Gallus gallus NUDCD3 NudC domain containing 3

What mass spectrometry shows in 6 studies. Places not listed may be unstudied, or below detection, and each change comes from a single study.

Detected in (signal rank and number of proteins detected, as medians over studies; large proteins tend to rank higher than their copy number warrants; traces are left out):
DT40 cells; rank 1000 of 4100 (1 study)
chondrogenic micromass culture; rank 2000 of 5900 (1 study)
bursa of Fabricius (Gallus gallus with Reticuloendotheliosis virus); rank 2600 of 5600 (1 study)
midbrain; rank 3000 of 5800 (1 study)
liver; rank 3100 of 5300 (1 study)
brain; rank 3800 of 6300 (1 study)

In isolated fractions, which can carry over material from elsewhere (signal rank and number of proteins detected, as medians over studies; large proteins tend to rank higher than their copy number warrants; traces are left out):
DT40 cells, chromatin; rank 830 of 5700 (1 study)